# Felis catus ACAT1 – Acetyl-CoA acetyltransferase, mitochondrial

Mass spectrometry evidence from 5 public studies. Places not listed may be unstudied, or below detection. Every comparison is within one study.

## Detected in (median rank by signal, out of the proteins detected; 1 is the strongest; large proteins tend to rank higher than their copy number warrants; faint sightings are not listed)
renal cortex	rank 44 of 2600 (1 study)
renal medulla	rank 54 of 2400 (1 study)
oocytes	rank 100 of 3200 (1 study)
heart	rank 47 of 530 (1 study)
skeletal muscle	rank 230 of 2100 (1 study)
brain	rank 260 of 1300 (1 study)
connective tissue	rank 670 of 1800 (1 study)